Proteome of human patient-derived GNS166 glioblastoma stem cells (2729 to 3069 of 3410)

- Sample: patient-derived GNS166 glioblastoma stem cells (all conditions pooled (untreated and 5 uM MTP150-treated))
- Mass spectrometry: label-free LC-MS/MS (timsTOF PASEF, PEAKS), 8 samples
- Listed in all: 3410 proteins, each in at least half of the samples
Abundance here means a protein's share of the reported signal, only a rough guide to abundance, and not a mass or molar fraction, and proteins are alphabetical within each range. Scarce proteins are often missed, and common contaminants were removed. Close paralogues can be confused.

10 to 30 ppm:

| gene | description |
| --- | --- |
| AAR2 | Protein AAR2 homolog |
| ACSF2 | Medium-chain acyl-CoA ligase ACSF2, mitochondrial |
| ADAM10 | Disintegrin and metalloproteinase domain-containing protein 10 |
| ADD2 | Beta-adducin |
| AIDA | Axin interactor, dorsalization-associated protein |
| ANKFY1 | Rabankyrin-5 |
| ARFGEF1 | Brefeldin A-inhibited guanine nucleotide-exchange protein 1 |
| ARHGEF40 | Rho guanine nucleotide exchange factor 40 |
| ARIH2 | E3 ubiquitin-protein ligase ARIH2 |
| ARMC10 | Armadillo repeat-containing protein 10 |
| ATAD1 | Outer mitochondrial transmembrane helix translocase |
| ATP13A1 | Endoplasmic reticulum transmembrane helix translocase |
| ATP6V0A2 | V-type proton ATPase 116 kDa subunit a 2 |
| BNIP1 | Vesicle transport protein SEC20 |
| CBS | Cystathionine beta-synthase |
| CCDC25 | Coiled-coil domain-containing protein 25 |
| CCNB1 | G2/mitotic-specific cyclin-B1 |
| CCNH | Cyclin-H |
| CENPF | Centromere protein F |
| CIAO1 | Probable cytosolic iron-sulfur protein assembly protein CIAO1 |
| CNOT9 | CCR4-NOT transcription complex subunit 9 |
| CRK | Adapter molecule crk |
| DDX20 | Probable ATP-dependent RNA helicase DDX20 |
| DDX27 | Probable ATP-dependent RNA helicase DDX27 |
| DDX47 | Probable ATP-dependent RNA helicase DDX47 |
| DHPS | Deoxyhypusine synthase |
| DMXL1 | DmX-like protein 1 |
| DNAJC1 | DnaJ homolog subfamily C member 1 |
| DPP9 | Dipeptidyl peptidase 9 |
| DTYMK | Thymidylate kinase |
| EFL1 | Elongation factor-like GTPase 1 |
| ELOVL1 | Very long chain fatty acid elongase 1 |
| EXOC3 | Exocyst complex component 3 |
| FAHD1 | Oxaloacetate tautomerase FAHD1, mitochondrial |
| FAR1 | Fatty acyl-CoA reductase 1 |
| FBXO3 | F-box only protein 3 |
| FKBP2 | Peptidyl-prolyl cis-trans isomerase FKBP2 |
| G6PC3 | Glucose-6-phosphatase 3 |
| GAK | Cyclin-G-associated kinase |
| GAP43 | Neuromodulin |
| GOLIM4 | Golgi integral membrane protein 4 |
| GPR89B | Golgi pH regulator B |
| GYG1 | Glycogenin-1 |
| HARS2 | Histidine--tRNA ligase, mitochondrial |
| HIP1R | Huntingtin-interacting protein 1-related protein |
| HPCA | Neuron-specific calcium-binding protein hippocalcin |
| HSD17B7 | 3-keto-steroid reductase/17-beta-hydroxysteroid dehydrogenase 7 |
| IKBKG | NF-kappa-B essential modulator |
| INA | Alpha-internexin |
| IPO11 | Importin-11 |
| JUP | Junction plakoglobin |
| KGD4 | Alpha-ketoglutarate dehydrogenase component 4 |
| KIF5C | Kinesin heavy chain isoform 5C |
| KNSTRN | Small kinetochore-associated protein |
| KRI1 | Protein KRI1 homolog |
| LACTB2 | Endoribonuclease LACTB2 |
| LAMA5 | Laminin subunit alpha-5 |
| LARP4 | La-related protein 4 |
| LDAH | Lipid droplet-associated hydrolase |
| LIG3 | DNA ligase 3 |
| LMO7 | LIM domain only protein 7 |
| LSM14B | Protein LSM14 homolog B |
| LTN1 | E3 ubiquitin-protein ligase listerin |
| LZTS1 | Leucine zipper putative tumor suppressor 1 |
| MAPK3 | Mitogen-activated protein kinase 3 |
| MAPK9 | Mitogen-activated protein kinase 9 |
| MCCC1 | Methylcrotonoyl-CoA carboxylase subunit alpha, mitochondrial |
| MICALL1 | MICAL-like protein 1 |
| MRPL11 | Large ribosomal subunit protein uL11m |
| MRPL27 | Large ribosomal subunit protein bL27m |
| MRPL32 | Large ribosomal subunit protein bL32m |
| MTA1 | Metastasis-associated protein MTA1 |
| MTFP1 | Mitochondrial fission process protein 1 |
| MTHFD1L | Monofunctional C1-tetrahydrofolate synthase, mitochondrial |
| MYCBP | c-Myc-binding protein |
| NCSTN | Nicastrin |
| NDC1 | Nucleoporin NDC1 |
| NDUFA11 | NADH dehydrogenase [ubiquinone] 1 alpha subcomplex subunit 11 |
| NDUFAF3 | NADH dehydrogenase [ubiquinone] 1 alpha subcomplex assembly factor 3 |
| NEDD1 | Protein NEDD1 |
| NENF | Neudesin |
| NEXN | Nexilin |
| NFIC | Nuclear factor 1 C-type |
| NIPSNAP3A | Protein NipSnap homolog 3A |
| NMD3 | 60S ribosomal export protein NMD3 |
| NOC3L | Nucleolar complex protein 3 homolog |
| NUDCD2 | NudC domain-containing protein 2 |
| NXT1 | NTF2-related export protein 1 |
| ODR4 | Protein odr-4 homolog |
| ORC4 | Origin recognition complex subunit 4 |
| OXA1L | Mitochondrial inner membrane protein OXA1L |
| PAM16 | Mitochondrial import inner membrane translocase subunit TIM16 |
| PBDC1 | Protein PBDC1 |
| PDLIM1 | PDZ and LIM domain protein 1 |
| PELO | Protein pelota homolog |
| POLR1C | DNA-directed RNA polymerases I and III subunit RPAC1 |
| PPM1E | Protein phosphatase 1E |
| PRKAA2 | 5'-AMP-activated protein kinase catalytic subunit alpha-2 |
| RAB43 | Ras-related protein Rab-43 |
| RAP2B | Ras-related protein Rap-2b |
| RBM17 | Splicing factor 45 |
| RBM28 | RNA-binding protein 28 |
| RNMT | mRNA cap guanine-N(7) methyltransferase |
| ROCK1 | Rho-associated protein kinase 1 |
| SETD7 | Histone-lysine N-methyltransferase SETD7 |
| SFXN3 | Sideroflexin-3 |
| SHCBP1 | SHC SH2 domain-binding protein 1 |
| SMAD2 | Mothers against decapentaplegic homolog 2 |
| SNAP23 | Synaptosomal-associated protein 23 |
| SQLE | Squalene monooxygenase |
| SRA1 | Steroid receptor RNA activator 1 |
| STAMBP | STAM-binding protein |
| STK4 | Serine/threonine-protein kinase 4 |
| TBK1 | Serine/threonine-protein kinase TBK1 |
| THOC6 | THO complex subunit 6 |
| THUMPD3 | tRNA (guanine(6)-N(2))-methyltransferase THUMP3 |
| TIMM23 | Mitochondrial import inner membrane translocase subunit Tim23 |
| TIMM8A | Mitochondrial import inner membrane translocase subunit Tim8 A |
| TMEM214 | Transmembrane protein 214 |
| TOLLIP | Toll-interacting protein |
| TRIM22 | E3 ubiquitin-protein ligase TRIM22 |
| TRMU | Mitochondrial tRNA-specific 2-thiouridylase 1 |
| TTI1 | TELO2-interacting protein 1 homolog |
| UBA5 | Ubiquitin-like modifier-activating enzyme 5 |
| UBAP2 | Ubiquitin-associated protein 2 |
| UBR7 | Putative E3 ubiquitin-protein ligase UBR7 |
| USP24 | Ubiquitin carboxyl-terminal hydrolase 24 |
| VAT1L | Synaptic vesicle membrane protein VAT-1 homolog-like |
| VPS11 | Vacuolar protein sorting-associated protein 11 homolog |
| VPS28 | Vacuolar protein sorting-associated protein 28 homolog |
| WASHC5 | WASH complex subunit 5 |
| WBP11 | WW domain-binding protein 11 |
| YME1L1 | ATP-dependent zinc metalloprotease YME1L1 |
| ZC3HC1 | Zinc finger C3HC-type protein 1 |
| ZFPL1 | Zinc finger protein-like 1 |

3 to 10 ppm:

| gene | protein |
| --- | --- |
| AAAS | Aladin |
| ABCC1 | Multidrug resistance-associated protein 1 |
| ABCD1 | ATP-binding cassette sub-family D member 1 |
| ACBD6 | Acyl-CoA-binding domain-containing protein 6 |
| ADPGK | ADP-dependent glucokinase |
| AFDN | Afadin |
| AIP | AH receptor-interacting protein |
| ALG6 | Dolichyl pyrophosphate Man9GlcNAc2 alpha-1,3-glucosyltransferase |
| ANO6 | Anoctamin-6 |
| ARGLU1 | Arginine and glutamate-rich protein 1 |
| ARHGAP17 | Rho GTPase-activating protein 17 |
| ARHGAP35 | Rho GTPase-activating protein 35 |
| ARHGEF2 | Rho guanine nucleotide exchange factor 2 |
| ASF1A | Histone chaperone ASF1A |
| ATAD2 | ATPase family AAA domain-containing protein 2 |
| ATG7 | Ubiquitin-like modifier-activating enzyme ATG7 |
| ATR | Serine/threonine-protein kinase ATR |
| B4GALT1 | Beta-1,4-galactosyltransferase 1 |
| BAG3 | BAG family molecular chaperone regulator 3 |
| BCAR1 | Breast cancer anti-estrogen resistance protein 1 |
| BPGM | Bisphosphoglycerate mutase |
| BRAT1 | Integrator complex assembly factor BRAT1 |
| BRD3 | Bromodomain-containing protein 3 |
| CACNA2D1 | Voltage-dependent calcium channel subunit alpha-2/delta-1 |
| CAMK1 | Calcium/calmodulin-dependent protein kinase type 1 |
| CARS2 | Probable cysteine--tRNA ligase, mitochondrial |
| CBR4 | 3-oxoacyl-[acyl-carrier-protein] reductase |
| CCN2 | CCN family member 2 |
| CCNK | Cyclin-K |
| CDC27 | Cell division cycle protein 27 homolog |
| CDC40 | Pre-mRNA-processing factor 17 |
| CELF2 | CUGBP Elav-like family member 2 |
| CEP41 | Centrosomal protein of 41 kDa |
| CFAP20 | Cilia- and flagella-associated protein 20 |
| CGAS | Cyclic GMP-AMP synthase |
| CGGBP1 | CGG triplet repeat-binding protein 1 |
| CHML | Rab proteins geranylgeranyltransferase component A 2 |
| COL18A1 | Collagen alpha-1(XVIII) chain |
| COL5A2 | Collagen alpha-2(V) chain |
| CORO1A | Coronin-1A |
| CPM | Carboxypeptidase M |
| CPTP | Ceramide-1-phosphate transfer protein |
| CRABP2 | Cellular retinoic acid-binding protein 2 |
| CRLF3 | Cytokine receptor-like factor 3 |
| CRNN | Cornulin |
| CSNK1E | Casein kinase I isoform epsilon |
| CTBP2 | C-terminal-binding protein 2 |
| CTTNBP2NL | CTTNBP2 N-terminal-like protein |
| DAG1 | Dystroglycan 1 |
| DIDO1 | Death-inducer obliterator 1 |
| DLGAP4 | Disks large-associated protein 4 |
| EDC3 | Enhancer of mRNA-decapping protein 3 |
| EHBP1 | EH domain-binding protein 1 |
| EIF4G3 | Eukaryotic translation initiation factor 4 gamma 3 |
| EPB41 | Protein 4.1 |
| ERCC2 | General transcription and DNA repair factor IIH helicase subunit XPD |
| FKBP11 | Peptidyl-prolyl cis-trans isomerase FKBP11 |
| FKBP14 | Peptidyl-prolyl cis-trans isomerase FKBP14 |
| FKBP7 | Peptidyl-prolyl cis-trans isomerase FKBP7 |
| FLAD1 | FAD synthase |
| FN3K | Fructosamine-3-kinase |
| FNDC3B | Fibronectin type III domain-containing protein 3B |
| GEMIN8 | Gem-associated protein 8 |
| GHDC | GH3 domain-containing protein |
| GIT2 | ARF GTPase-activating protein GIT2 |
| GK | Glycerol kinase |
| GLRX5 | Glutaredoxin-related protein 5, mitochondrial |
| GNL2 | Nucleolar GTP-binding protein 2 |
| GOSR1 | Golgi SNAP receptor complex member 1 |
| GRB10 | Growth factor receptor-bound protein 10 |
| GSDME | Gasdermin-E |
| GTF2E1 | General transcription factor IIE subunit 1 |
| GXYLT1 | Glucoside xylosyltransferase 1 |
| HMGCR | 3-hydroxy-3-methylglutaryl-coenzyme A reductase |
| HS2ST1 | Heparan sulfate 2-O-sulfotransferase 1 |
| INTS3 | Integrator complex subunit 3 |
| IRAK1 | Interleukin-1 receptor-associated kinase 1 |
| IRS2 | Insulin receptor substrate 2 |
| ISYNA1 | Inositol-3-phosphate synthase 1 |
| KCTD10 | BTB/POZ domain-containing adapter for CUL3-mediated RhoA degradation protein 3 |
| KIF1A | Kinesin-like protein KIF1A |
| KIF23 | Kinesin-like protein KIF23 |
| KIF3B | Kinesin-like protein KIF3B |
| KLC4 | Kinesin light chain 4 |
| KRT18 | Keratin, type I cytoskeletal 18 |
| L1CAM | Neural cell adhesion molecule L1 |
| LCMT1 | Leucine carboxyl methyltransferase 1 |
| LIMS1 | LIM and senescent cell antigen-like-containing domain protein 1 |
| LMAN2L | VIP36-like protein |
| LPCAT1 | Lysophosphatidylcholine acyltransferase 1 |
| LRRC1 | Leucine-rich repeat-containing protein 1 |
| MAK16 | Protein MAK16 homolog |
| METTL13 | eEF1A lysine and N-terminal methyltransferase |
| MFAP1 | Microfibrillar-associated protein 1 |
| MICAL1 | [F-actin]-monooxygenase MICAL1 |
| MICU1 | Calcium uptake protein 1, mitochondrial |
| MLH1 | DNA mismatch repair protein Mlh1 |
| MLLT1 | Protein ENL |
| MMTAG2 | Multiple myeloma tumor-associated protein 2 |
| MORF4L1 | Mortality factor 4-like protein 1 |
| MORF4L2 | Mortality factor 4-like protein 2 |
| MRPL55 | Large ribosomal subunit protein mL55 |
| MRPS2 | Small ribosomal subunit protein uS2m |
| MRPS33 | Small ribosomal subunit protein mS33 |
| MSRA | Mitochondrial peptide methionine sulfoxide reductase |
| MTMR1 | Phosphatidylinositol-3-phosphate phosphatase MTMR1 |
| MTMR6 | Phosphatidylinositol-3,5-bisphosphate 3-phosphatase MTMR6 |
| NAF1 | H/ACA ribonucleoprotein complex non-core subunit NAF1 |
| NCBP2 | Nuclear cap-binding protein subunit 2 |
| NDRG1 | Protein NDRG1 |
| NDUFA5 | NADH dehydrogenase [ubiquinone] 1 alpha subcomplex subunit 5 |
| NDUFC2 | NADH dehydrogenase [ubiquinone] 1 subunit C2 |
| NECTIN2 | Nectin-2 |
| NFKB1 | Nuclear factor NF-kappa-B p105 subunit |
| NOC4L | Nucleolar complex protein 4 homolog |
| NR2F1 | COUP transcription factor 1 |
| NUDT16 | U8 snoRNA-decapping enzyme |
| NUSAP1 | Nucleolar and spindle-associated protein 1 |
| NVL | Nuclear valosin-containing protein-like |
| PAF1 | RNA polymerase II-associated factor 1 homolog |
| PCYT1B | Choline-phosphate cytidylyltransferase B |
| PDHX | Pyruvate dehydrogenase protein X component, mitochondrial |
| PHLDA1 | Pleckstrin homology-like domain family A member 1 |
| PI4KB | Phosphatidylinositol 4-kinase beta |
| PIK3C3 | Phosphatidylinositol 3-kinase catalytic subunit type 3 |
| PLGRKT | Plasminogen receptor (KT) |
| POGZ | Pogo transposable element with ZNF domain |
| POLR1B | DNA-directed RNA polymerase I subunit RPA2 |
| POMK | Protein O-mannose kinase |
| POU3F2 | POU domain, class 3, transcription factor 2 |
| PPFIA1 | Liprin-alpha-1 |
| PPIG | Peptidyl-prolyl cis-trans isomerase G |
| PPP1R9B | Neurabin-2 |
| PPP4R2 | Serine/threonine-protein phosphatase 4 regulatory subunit 2 |
| PTDSS2 | Phosphatidylserine synthase 2 |
| PTPN2 | Tyrosine-protein phosphatase non-receptor type 2 |
| PUM1 | Pumilio homolog 1 |
| Q6ZSR9 | Uncharacterized protein FLJ45252 |
| QSOX2 | Sulfhydryl oxidase 2 |
| RABGAP1L | Rab GTPase-activating protein 1-like, isoform 10 |
| RAI14 | Ankycorbin |
| RALB | Ras-related protein Ral-B |
| RALGAPA2 | Ral GTPase-activating protein subunit alpha-2 |
| RBBP5 | Retinoblastoma-binding protein 5 |
| RBM15 | RNA-binding protein 15 |
| RBM34 | RNA-binding protein 34 |
| RCN3 | Reticulocalbin-3 |
| RIOX2 | Ribosomal oxygenase 2 |
| RNGTT | mRNA-capping enzyme |
| RPL26L1 | Ribosomal protein uL24-like |
| RRP1 | Ribosomal RNA processing protein 1 homolog A |
| RRS1 | Ribosome biogenesis regulatory protein homolog |
| RTF1 | RNA polymerase-associated protein RTF1 homolog |
| RTL8C | Retrotransposon Gag-like protein 8C |
| SAP30BP | SAP30-binding protein |
| SCRN3 | Secernin-3 |
| SDAD1 | Protein SDA1 homolog |
| SDC2 | Syndecan-2 |
| SERINC1 | Serine incorporator 1 |
| SGPL1 | Sphingosine-1-phosphate lyase 1 |
| SH2D4A | SH2 domain-containing protein 4A |
| SH3KBP1 | SH3 domain-containing kinase-binding protein 1 |
| SLC12A9 | Solute carrier family 12 member 9 |
| SMAD5 | Mothers against decapentaplegic homolog 5 |
| SMARCA4 | SWI/SNF-related matrix-associated actin-dependent regulator of chromatin subfamily A member 4 |
| SMARCC1 | SWI/SNF complex subunit SMARCC1 |
| SMN1 | Survival motor neuron protein |
| SNX27 | Sorting nexin-27 |
| SPANXC | Sperm protein associated with the nucleus on the X chromosome C |
| SRGAP2 | SLIT-ROBO Rho GTPase-activating protein 2 |
| STAM | Signal transducing adapter molecule 1 |
| STAM2 | Signal transducing adapter molecule 2 |
| STRN3 | Striatin-3 |
| STUB1 | E3 ubiquitin-protein ligase CHIP |
| STX17 | Syntaxin-17 |
| TAOK1 | Serine/threonine-protein kinase TAO1 |
| TATDN1 | Deoxyribonuclease TATDN1 |
| TBC1D13 | TBC1 domain family member 13 |
| TBC1D9B | TBC1 domain family member 9B |
| TCEAL4 | Transcription elongation factor A protein-like 4 |
| TDRKH | Tudor and KH domain-containing protein |
| TFCP2 | Alpha-globin transcription factor CP2 |
| THOC1 | THO complex subunit 1 |
| TMED5 | Transmembrane emp24 domain-containing protein 5 |
| TMEM40 | Transmembrane protein 40 |
| TMF1 | TATA element modulatory factor |
| TOX4 | TOX high mobility group box family member 4 |
| TRIM24 | Transcription intermediary factor 1-alpha |
| TSC22D1 | TSC22 domain family protein 1 |
| TTC9C | Tetratricopeptide repeat protein 9C |
| TUBGCP3 | Gamma-tubulin complex component 3 |
| UBE2E3 | Ubiquitin-conjugating enzyme E2 E3 |
| UBE3A | Ubiquitin-protein ligase E3A |
| UBR5 | E3 ubiquitin-protein ligase UBR5 |
| UEVLD | Ubiquitin-conjugating enzyme E2 variant 3 |
| USP11 | Ubiquitin carboxyl-terminal hydrolase 11 |
| VPS26B | Vacuolar protein sorting-associated protein 26B |
| VPS35L | VPS35 endosomal protein-sorting factor-like |
| VSNL1 | Visinin-like protein 1 |
| WDHD1 | WD repeat and HMG-box DNA-binding protein 1 |
| WDR18 | WD repeat-containing protein 18 |
| WFS1 | Wolframin |
| WRNIP1 | ATPase WRNIP1 |
| YAP1 | Transcriptional coactivator YAP1 |
| YTHDC1 | YTH domain-containing protein 1 |
| ZFP36L1 | mRNA decay activator protein ZFP36L1 |